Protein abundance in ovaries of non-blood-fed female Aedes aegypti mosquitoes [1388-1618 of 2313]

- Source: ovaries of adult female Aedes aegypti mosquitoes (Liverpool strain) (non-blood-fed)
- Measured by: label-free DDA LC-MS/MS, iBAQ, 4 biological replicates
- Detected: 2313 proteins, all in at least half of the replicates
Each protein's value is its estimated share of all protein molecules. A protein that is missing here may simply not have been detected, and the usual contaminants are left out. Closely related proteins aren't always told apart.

1388. XP_001656721.1 (beta-parvin)  19 ppm
1389. XP_001648004.2 (nuclear pore complex protein Nup107)  19 ppm
1390. XP_001658204.2 (ribosome biogenesis protein BOP1 homolog)  19 ppm
1391. XP_001662960.1 (tubulin gamma-1 chain)  19 ppm
1392. XP_001652050.1 (THO complex subunit 6)  19 ppm
1393. XP_021707968.1 (beta-arrestin-1 isoform X3)  19 ppm
1394. XP_001648666.1 (thioredoxin-related transmembrane protein 1 isoform X2)  19 ppm
1395. XP_021694158.1 (uncharacterized protein LOC23687573 isoform X2)  19 ppm
1396. XP_021705805.1 (protein FAM98A isoform X2)  19 ppm
1397. XP_001649283.2 (stomatin-like protein 2, mitochondrial)  19 ppm
1398. XP_021708593.1 (calpain-A isoform X9)  18 ppm
1399. XP_001663581.2 (DCN1-like protein isoform X1)  18 ppm
1400. XP_021713349.1 (exportin-7 isoform X2)  18 ppm
1401. XP_021709759.1 (cytoplasmic polyadenylation element-binding protein 1)  18 ppm
1402. XP_001655182.1 (aminoacylase-1B isoform X2)  18 ppm
1403. XP_021705617.1selenide (selenide, water dikinase-like isoform X2)  18 ppm
1404. XP_001650441.1 (putative deoxyribonuclease TATDN1)  18 ppm
1405. XP_001663015.2 (uncharacterized protein LOC5576918)  18 ppm
1406. XP_001652504.2 (DNA replication licensing factor Mcm2)  18 ppm
1407. XP_021706755.1 (ribosomal RNA processing protein 1 homolog isoform X1)  18 ppm
1408. XP_021705202.1 (protein KTI12 homolog)  18 ppm
1409. XP_021697097.1 (splicing factor 3B subunit 2 isoform X2)  18 ppm
1410. XP_021709295.1 (transportin-3 isoform X1)  18 ppm
1411. XP_001652781.2 (prolyl 3-hydroxylase sudestada1 isoform X2)  18 ppm
1412. XP_001661137.1 (coiled-coil domain-containing protein 58)  18 ppm
1413. XP_021706113.1 (uncharacterized protein LOC5570060)  18 ppm
1414. XP_001660613.1 (GPN-loop GTPase 1)  18 ppm
1415. XP_021709522.1 (protein FAM192A)  18 ppm
1416. XP_021698671.1 (uncharacterized protein LOC5571406 isoform X2)  18 ppm
1417. XP_001656142.2 (DNA topoisomerase 2)  18 ppm
1418. XP_001661529.1 (guanine nucleotide-binding protein-like 3 homolog)  17 ppm
1419. XP_021699816.1 (uncharacterized protein LOC110676395 isoform X2)  17 ppm
1420. XP_021708724.1 (zinc finger CCCH domain-containing protein 18)  17 ppm
1421. XP_001656652.2 (ubiquitin-like domain-containing CTD phosphatase 1)  17 ppm
1422. XP_001656729.1 (actin-related protein 1)  17 ppm
1423. XP_001649337.1 (glyoxylate reductase/hydroxypyruvate reductase)  17 ppm, seen in 2 of 4
1424. XP_001662723.2 (titin homolog)  17 ppm
1425. XP_001651605.1 (enhancer of yellow 2 transcription factor)  17 ppm
1426. XP_021697398.1 (vesicle-associated membrane protein/synaptobrevin-binding protein-like)  17 ppm
1427. XP_001656318.2 (pescadillo homolog)  17 ppm
1428. XP_011493001.1 (uncharacterized protein LOC5578357)  17 ppm, seen in 3 of 4
1429. XP_001664006.1 (probable phosphomevalonate kinase isoform X1)  17 ppm
1430. XP_021703758.1 (S-adenosylmethionine synthase isoform X1)  17 ppm
1431. XP_021706736.16-phosphofructo-2-kinase/f (6-phosphofructo-2-kinase/fructose-2,6-bisphosphatase isoform X7)  17 ppm
1432. XP_001651793.1 (nuclear RNA export factor 2)  17 ppm
1433. XP_021696578.1 (protein arginine N-methyltransferase 1-like isoform X3)  17 ppm
1434. XP_001652340.2 (cullin-2)  17 ppm
1435. XP_021701102.1 (BUB3-interacting and GLEBS motif-containing protein ZNF207 isoform X3)  17 ppm
1436. XP_001662376.1 (survival of motor neuron-related-splicing factor 30)  17 ppm
1437. XP_021698124.1 (uncharacterized protein LOC5568139)  17 ppm
1438. XP_001657684.2 (ribosomal RNA-processing protein 7 homolog A)  17 ppm
1439. XP_001648922.2 (pyruvate dehydrogenase E1 component subunit beta, mitochondrial)  16 ppm
1440. XP_001660818.2 (vitellogenin-A1)  16 ppm
1441. XP_001650638.2 (phenoloxidase 2)  16 ppm
1442. XP_021694464.1 (116 kDa U5 small nuclear ribonucleoprotein component)  16 ppm
1443. XP_021693303.1 (myosin-I heavy chain isoform X2)  16 ppm
1444. XP_021699129.1 (forkhead box protein K1 isoform X2)  16 ppm
1445. XP_001661938.2 (DNA replication licensing factor Mcm3)  16 ppm
1446. XP_021706289.1 (host cell factor isoform X2)  16 ppm
1447. XP_001650308.23'(2') (3(2),5-bisphosphate nucleotidase 1)  16 ppm
1448. XP_001662681.2 (uncharacterized protein LOC5576488)  16 ppm
1449. XP_001664197.2 (zinc carboxypeptidase isoform X2)  16 ppm
1450. XP_021705353.1 (YLP motif-containing protein 1 isoform X2)  16 ppm
1451. XP_021699023.1 (uncharacterized protein LOC5572108 isoform X3)  16 ppm
1452. XP_021696485.1 (talin-2 isoform X3)  16 ppm
1453. XP_001653066.1 (charged multivesicular body protein 2a)  16 ppm, seen in 3 of 4
1454. XP_021701836.1 (glucose-6-phosphate 1-epimerase)  16 ppm
1455. XP_021697807.1 (uncharacterized protein LOC5564472)  16 ppm, seen in 3 of 4
1456. XP_001658550.2 (putative vitellogenin receptor)  16 ppm
1457. XP_001650813.1 (syntenin-1)  16 ppm
1458. XP_021697229.1 (U1 small nuclear ribonucleoprotein 70 kDa)  16 ppm
1459. XP_021709508.1 (probable uridine-cytidine kinase isoform X4)  16 ppm
1460. XP_001657433.2 (gelsolin)  16 ppm
1461. XP_001655555.2 (A-agglutinin anchorage subunit isoform X3)  16 ppm
1462. XP_021697331.1 (protein Mo25)  16 ppm
1463. XP_021700627.1 (U3 small nucleolar ribonucleoprotein protein MPP10)  16 ppm
1464. XP_001658164.1 (ribonuclease Oy)  16 ppm
1465. XP_001654992.2 (signal transducing adapter molecule 2)  16 ppm
1466. XP_001664093.2 (26S proteasome non-ATPase regulatory subunit 9)  16 ppm
1467. XP_021694659.1 (probable phosphorylase b kinase regulatory subunit alpha isoform X4)  16 ppm, seen in 3 of 4
1468. XP_001660135.1 (PCI domain-containing protein 2 homolog)  15 ppm
1469. XP_001661638.1 (protein MEMO1)  15 ppm
1470. XP_021702950.1 (apoptotic chromatin condensation inducer in the nucleus)  15 ppm
1471. XP_001660470.2 (alanine aminotransferase 1)  15 ppm
1472. XP_021711105.1 (nuclear pore complex protein DDB_G0274915 isoform X2)  15 ppm
1473. XP_021696765.1 (uncharacterized protein LOC110675610)  15 ppm
1474. XP_001661437.2 (ubiquitin carboxyl-terminal hydrolase 45)  15 ppm
1475. XP_001659894.2 (N-acetylneuraminate lyase B)  15 ppm
1476. XP_001663718.1 (peroxiredoxin-2)  15 ppm
1477. XP_001654333.2 (probable tRNA N6-adenosine threonylcarbamoyltransferase)  15 ppm
1478. XP_021701972.1 (epidermal growth factor receptor substrate 15 isoform X3)  15 ppm
1479. XP_001663721.2 (hepatoma-derived growth factor)  15 ppm
1480. XP_021699825.1 (RNA polymerase II-associated protein 3 isoform X1)  15 ppm
1481. XP_021699651.1 (G protein alpha o subunit isoform X2)  15 ppm
1482. XP_001662241.2 (uncharacterized protein LOC5575814)  15 ppm
1483. XP_001654399.1 (ribonuclease H2 subunit C)  15 ppm
1484. XP_001652531.1 (mRNA export factor)  15 ppm
1485. XP_021693655.1 (heat shock protein 70 A1-like)  15 ppm
1486. XP_001654011.1 (tetratricopeptide repeat protein 1 isoform X2)  15 ppm
1487. XP_001661858.2 (nucleoporin Nup43)  15 ppm
1488. XP_001648308.1 (serine/threonine-protein phosphatase 4 catalytic subunit)  15 ppm, seen in 3 of 4
1489. XP_001659227.2 (kanadaptin)  15 ppm
1490. XP_021700506.1 (uncharacterized protein LOC5579259)  14 ppm, seen in 3 of 4
1491. XP_001650481.1 (uncharacterized serine-rich protein C215.13)  14 ppm
1492. XP_021702397.1 (RNA pseudouridylate synthase domain-containing protein 2 isoform X3)  14 ppm
1493. XP_001650491.1 (hydroxymethylglutaryl-CoA synthase 1)  14 ppm
1494. XP_021711275.1 (longitudinals lacking protein-like)  14 ppm, seen in 3 of 4
1495. XP_001654538.1 (EH domain-containing protein 3 isoform X2)  14 ppm
1496. XP_021695476.1 (epsin-1 isoform X5)  14 ppm
1497. XP_001659588.2 (probable cation-transporting ATPase 13A3)  14 ppm
1498. XP_001652642.1 (surfeit locus protein 6 homolog)  14 ppm
1499. XP_001657589.2 (TP53-regulating kinase)  14 ppm
1500. XP_021711928.1 (ribonucleoside-diphosphate reductase large subunit-like)  14 ppm
1501. XP_001656955.2 (chorion peroxidase)  14 ppm
1502. XP_021713165.1 (glycerol-3-phosphate acyltransferase 1, mitochondrial-like isoform X4)  14 ppm
1503. XP_021696546.1 (forkhead box protein K1)  14 ppm
1504. XP_021707437.1 (CAP-Gly domain-containing linker protein 1 isoform X3)  14 ppm
1505. XP_021713230.1 (uncharacterized protein LOC5574629)  14 ppm
1506. XP_001651516.2 (mediator of RNA polymerase II transcription subunit 12 isoform X4)  14 ppm
1507. XP_021707151.1 (GILT-like protein 1)  14 ppm
1508. XP_021696567.1 (ribosomal protein S6 kinase beta-2 isoform X5)  14 ppm
1509. XP_001659386.1 (CWF19-like protein 1 homolog)  14 ppm
1510. XP_021700940.1 (tetratricopeptide repeat protein 14 homolog)  14 ppm
1511. XP_011493333.1 (nucleoporin SEH1)  14 ppm
1512. XP_021698594.1 (titin homolog isoform X2)  14 ppm
1513. XP_021703756.1 (neutral alpha-glucosidase AB)  14 ppm
1514. XP_021700838.1 (nuclear pore complex protein Nup155)  14 ppm
1515. XP_001664008.2 (splicing factor 3A subunit 1)  14 ppm
1516. XP_001655459.2 (OTU domain-containing protein 6B)  14 ppm, seen in 3 of 4
1517. XP_001651749.1 (ubiquitin-fold modifier-conjugating enzyme 1)  14 ppm, seen in 3 of 4
1518. XP_021704957.1 (NADH dehydrogenase [ubiquinone] 1 alpha subcomplex subunit 10, mitochondrial)  14 ppm
1519. XP_001659257.1 (27 kDa hemolymph protein)  13 ppm
1520. XP_001660585.2 (WD repeat-containing protein 89)  13 ppm
1521. XP_021703823.1 (reticulon-1-A isoform X4)  13 ppm, seen in 3 of 4
1522. XP_001647934.2 (bystin)  13 ppm
1523. XP_021702339.1 (transmembrane emp24 domain-containing protein bai isoform X2)  13 ppm
1524. XP_001660001.1 (NADH dehydrogenase [ubiquinone] 1 alpha subcomplex subunit 9, mitochondrial)  13 ppm, seen in 3 of 4
1525. XP_021711912.1 (uncharacterized protein LOC110680422)  13 ppm
1526. XP_021700392.1 (cullin-1)  13 ppm
1527. XP_021708374.1 (protein mahjong isoform X5)  13 ppm
1528. XP_021698041.1 (protein alan shepard isoform X15)  13 ppm
1529. XP_021707146.1 (uncharacterized protein LOC5567579)  13 ppm
1530. XP_001662410.1 (MICOS complex subunit MIC13 homolog QIL1)  13 ppm, seen in 3 of 4
1531. XP_021709566.1 (phagocyte signaling-impaired protein)  13 ppm
1532. XP_021707438.1 (methionine synthase reductase-like)  13 ppm
1533. XP_001652536.1 (peptidyl-prolyl cis-trans isomerase-like 1)  13 ppm, seen in 3 of 4
1534. XP_001648378.2 (retinitis pigmentosa 1-like 1 protein)  13 ppm
1535. XP_001662611.1 (nuclear pore complex protein Nup133)  13 ppm
1536. XP_021706778.1 (glutactin isoform X2)  13 ppm
1537. XP_021700864.1 (RNA-binding protein 42 isoform X2)  13 ppm
1538. XP_001656812.2 (L-threonine 3-dehydrogenase, mitochondrial)  13 ppm
1539. XP_021709561.1 (exosome complex component rrp45)  13 ppm
1540. XP_021699759.1 (ras-related protein Rab-3 isoform X2)  13 ppm, seen in 3 of 4
1541. XP_021696626.1 (WD repeat-containing protein 26 homolog)  13 ppm
1542. XP_021704836.1 (protein argonaute-2 isoform X16)  13 ppm
1543. XP_001656748.2 (acylpyruvase FAHD1, mitochondrial)  13 ppm
1544. XP_001658557.1 (p21-activated protein kinase-interacting protein 1-like)  13 ppm
1545. XP_021705166.1 (zinc finger E-box-binding homeobox 1 isoform X2)  13 ppm
1546. XP_021704754.1 (protein unc-45 homolog B)  13 ppm
1547. XP_021708579.1 (phosphofurin acidic cluster sorting protein 2 isoform X2)  13 ppm, seen in 2 of 4
1548. XP_001651673.1 (BAG domain-containing protein Samui)  13 ppm
1549. XP_021703893.1 (maestro heat-like repeat-containing protein family member 1)  13 ppm
1550. XP_021694975.1 (NADH-ubiquinone oxidoreductase 75 kDa subunit, mitochondrial)  13 ppm
1551. XP_001648347.1 (zinc finger protein 330 homolog)  13 ppm, seen in 3 of 4
1552. XP_001663723.2 (transcription elongation factor SPT5)  13 ppm
1553. XP_021709994.1 (apolipoprotein D)  13 ppm
1554. XP_021693759.1proline- (proline-, glutamic acid- and leucine-rich protein 1)  12 ppm
1555. XP_001660455.1 (G kinase-anchoring protein 1-A)  12 ppm
1556. XP_021700069.1 (putative fatty acyl-CoA reductase CG5065 isoform X2)  12 ppm
1557. XP_001657555.2 (tRNA (cytosine(38)-C(5))-methyltransferase)  12 ppm
1558. XP_021704529.1 (another transcription unit protein)  12 ppm
1559. XP_021701997.1 (collagen alpha-1(IV) chain)  12 ppm
1560. XP_001659193.1 (AP-3 complex subunit sigma-2)  12 ppm
1561. XP_001656979.1 (beta-catenin-like protein 1)  12 ppm
1562. XP_021708848.1 (cdc42 homolog)  12 ppm
1563. XP_021701209.1 (DNA-directed RNA polymerase II subunit RPB1)  12 ppm
1564. XP_001653891.1 (cathepsin B-like cysteine proteinase 3)  12 ppm
1565. XP_021702008.1 (uncharacterized protein LOC110676864)  12 ppm, seen in 3 of 4
1566. XP_001651184.2 (60S ribosomal protein L7)  12 ppm
1567. XP_001662322.1 (mitochondrial import inner membrane translocase subunit Tim16)  12 ppm, seen in 3 of 4
1568. XP_021706822.1 (SET and MYND domain-containing protein 4)  12 ppm
1569. XP_001662183.2 (leukocyte elastase inhibitor)  12 ppm
1570. XP_011493555.1 (ras-related protein Rab-10)  12 ppm
1571. XP_021704020.1 (putative E3 ubiquitin-protein ligase UBR7)  12 ppm
1572. XP_021705137.1 (nucleolar complex protein 2 homolog)  12 ppm
1573. XP_001658748.2 (glutathione S-transferase E14)  12 ppm
1574. XP_001653603.2 (conserved oligomeric Golgi complex subunit 6 isoform X1)  11 ppm
1575. XP_001652254.1 (delta-1-pyrroline-5-carboxylate synthase)  11 ppm
1576. XP_021701100.1 (translation initiation factor eIF-2B subunit epsilon)  11 ppm
1577. XP_001658374.1 (mitotic checkpoint protein BUB3)  11 ppm
1578. XP_021702154.1 (cullin-3 isoform X2)  11 ppm
1579. XP_001657887.1 (pre-rRNA processing protein FTSJ3)  11 ppm
1580. XP_001657669.2 (phytanoyl-CoA dioxygenase domain-containing protein 1)  11 ppm
1581. XP_021700526.1 (probable protein arginine N-methyltransferase 6.1 isoform X2)  11 ppm
1582. XP_021706044.1 (uncharacterized protein LOC5576007 isoform X4)  11 ppm
1583. XP_021700093.1 (myosin heavy chain 95F isoform X2)  11 ppm
1584. XP_021707504.1 (pyruvate carboxylase, mitochondrial isoform X1)  11 ppm
1585. XP_001658795.2 (Golgi reassembly-stacking protein 2)  11 ppm, seen in 3 of 4
1586. XP_001663510.1 (trafficking protein particle complex subunit 1)  11 ppm
1587. XP_001660145.2 (GTP-binding protein 1)  11 ppm
1588. XP_021695081.1 (uncharacterized protein LOC5571723 isoform X2)  11 ppm
1589. XP_001657223.1 (bifunctional coenzyme A synthase)  11 ppm
1590. XP_001663057.1 (tetratricopeptide repeat protein 27)  11 ppm
1591. XP_001655021.1 (isocitrate dehydrogenase)  11 ppm
1592. XP_021713180.1 (GIGYF family protein CG11148)  11 ppm
1593. XP_001661254.1 (trifunctional enzyme subunit beta, mitochondrial)  11 ppm
1594. XP_021707148.1 (SWI/SNF-related matrix-associated actin-dependent regulator of chromatin subfamily B member 1)  11 ppm
1595. XP_001661298.1 (cytoplasmic dynein 1 light intermediate chain 1)  11 ppm
1596. XP_021711462.1 (zinc finger protein 665 isoform X1)  11 ppm
1597. XP_021696080.1 (uncharacterized protein LOC5578178)  11 ppm, seen in 3 of 4
1598. XP_021699170.1 (nuclear pore complex protein Nup153 isoform X3)  11 ppm
1599. XP_021712727.1 (SOSS complex subunit C homolog)  11 ppm, seen in 2 of 4
1600. XP_001647991.1 (hydroxylysine kinase)  11 ppm
1601. XP_001652189.1 (UPF0489 protein C5orf22 homolog)  11 ppm
1602. XP_021696614.1 (transcriptional coactivator yorkie isoform X2)  11 ppm
1603. XP_021695701.1 (glycogenin-1 isoform X25)  11 ppm
1604. XP_021701227.1 (transmembrane protein 214)  11 ppm
1605. XP_001655316.1 (NADH-ubiquinone oxidoreductase 49 kDa subunit)  10 ppm
1606. XP_001650499.1 (ras-related GTP-binding protein C)  10 ppm
1607. XP_001659391.1 (secernin-1)  10 ppm
1608. XP_021698468.1 (probable glutathione peroxidase 2)  10 ppm, seen in 3 of 4
1609. XP_021693483.1 (sodium/potassium-transporting ATPase subunit alpha isoform X3)  10 ppm
1610. XP_001655211.2 (hydroxysteroid dehydrogenase-like protein 2 isoform X2)  10 ppm
1611. XP_021712480.1 (synapse-associated protein of 47 kDa isoform X3)  10 ppm
1612. XP_001656797.1 (signal peptidase complex subunit 2)  10 ppm
1613. XP_021706702.1 (angio-associated migratory cell protein)  10 ppm
1614. XP_001654260.2 (isocitrate dehydrogenase)  10 ppm
1615. XP_001653167.1 (cleavage and polyadenylation specificity factor subunit 5)  10 ppm
1616. XP_001658587.2 (NADH dehydrogenase [ubiquinone] flavoprotein 1, mitochondrial)  10 ppm
1617. XP_021707041.1 (UPF0687 protein C20orf27 homolog)  10 ppm, seen in 3 of 4
1618. XP_001650674.2 (terminal uridylyltransferase cid1)  9.9 ppm